== 3-hydroxyisobutyryl-CoA hydrolase-like protein 3 mitochondrial (ZEAMMB73_Zm00001d046456), Zea mays [A0A1D6P2U7] ==

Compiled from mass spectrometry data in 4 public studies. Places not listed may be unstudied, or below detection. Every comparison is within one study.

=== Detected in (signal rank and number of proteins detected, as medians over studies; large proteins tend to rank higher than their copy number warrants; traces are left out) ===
root [#940 of 3700 (2 studies, 670 to 1200)]
leaf [#1200 of 1700 (1 study)]

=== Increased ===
roots of maize seedlings (var. Dekalb 7815) grown in CaCl2 solution; Herbaspirillum seropedicae HRC54 inoculation vs uninoculated: 1.6× (n=3)